TG 18:0_31:0

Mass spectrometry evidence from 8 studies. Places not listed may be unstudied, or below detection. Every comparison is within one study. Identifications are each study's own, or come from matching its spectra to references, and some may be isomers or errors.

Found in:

- blood plasma (Homo sapiens) | 3 studies
- blood serum (Homo sapiens) | 1 study
- umbilical cord blood plasma (Homo sapiens) | 1 study
- T-47D cells (Homo sapiens) | 1 study
- A549 cells (Homo sapiens) | 1 study
- bone marrow-derived macrophages (Mus musculus) | 1 study

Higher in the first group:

- acetylated LDL preload vs untreated [bone marrow-derived macrophages from male C57BL/6J mice]: 8x (n=4)
- TLR2 ligand (48 h) vs untreated [bone marrow-derived macrophages from male C57BL/6J mice]: 3.7x (n=4)
- TLR3 ligand (48 h) vs untreated [bone marrow-derived macrophages from male C57BL/6J mice]: 23x (n=4)
- TLR4 ligand (48 h) vs untreated [bone marrow-derived macrophages from male C57BL/6J mice]: 50x (n=4); this study has 5 more such comparisons
- TLR2 ligand (24 h) vs untreated [bone marrow-derived macrophages differentiated in culture from C57BL/6J mice]: 1.6x (n=4)
- TLR3 ligand (24 h) vs untreated [bone marrow-derived macrophages differentiated in culture from C57BL/6J mice]: 1.7x (n=4)
- TLR4 ligand (24 h) vs untreated [bone marrow-derived macrophages differentiated in culture from C57BL/6J mice]: 2.7x (n=4)
- TLR7 ligand (24 h) vs untreated [bone marrow-derived macrophages differentiated in culture from C57BL/6J mice]: 1.6x (n=4); this study has 6 more such comparisons
- TLR2 ligand (48 h) vs untreated, wild type [bone marrow-derived macrophages from C57BL/6J mice]: 7.4x (n=4)
- TLR3 ligand (48 h) vs untreated, wild type [bone marrow-derived macrophages from C57BL/6J mice]: 9.3x (n=3)
- TLR4 ligand (48 h) vs untreated, wild type [bone marrow-derived macrophages from C57BL/6J mice]: 36x (n=4)
- TLR2 ligand (48 h) vs untreated, TRIF knockout [bone marrow-derived macrophages from C57BL/6J mice]: 7.2x (n=4); this study has 2 more such comparisons
- TLR2 ligand (48 h) vs untreated [bone marrow-derived macrophages from C57BL/6J mice]: 9.4x (n=4)
- TLR3 ligand (48 h) vs untreated [bone marrow-derived macrophages from C57BL/6J mice]: 26x (n=4)
- TLR4 ligand (48 h) vs untreated [bone marrow-derived macrophages from C57BL/6J mice]: 49x (n=4)
- TLR7 ligand (48 h) vs untreated [bone marrow-derived macrophages from C57BL/6J mice]: 61x (n=4); this study has 2 more such comparisons
- interferon-beta vs untreated [bone marrow-derived macrophages from C57BL/6J mice, wild-type]: 4x (n=4)
- interferon-gamma vs untreated [bone marrow-derived macrophages from C57BL/6J mice, wild-type]: 2.6x (n=4)
- TLR3 ligand vs untreated [bone marrow-derived macrophages from C57BL/6J mice, wild-type]: 12x (n=4)
- TLR4 ligand vs untreated [bone marrow-derived macrophages from C57BL/6J mice, wild-type]: 44x (n=4); this study has 4 more such comparisons
- giredestrant (1 nM, 7 days) vs DMSO [human MCF-7 breast cancer cells]: 2.1x (n=4)
- palbociclib (200 nM, 7 days) vs DMSO [human MCF-7 breast cancer cells]: 1.7x (n=4)
- giredestrant plus palbociclib (7 days) vs DMSO [human MCF-7 breast cancer cells]: 4x (n=4)

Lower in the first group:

- doxycycline vs no doxycycline, luciferase construct [human A549 lung cancer cells with doxycycline-inducible NRF2 shRNA and rescue construct]: 2.1x (n=4)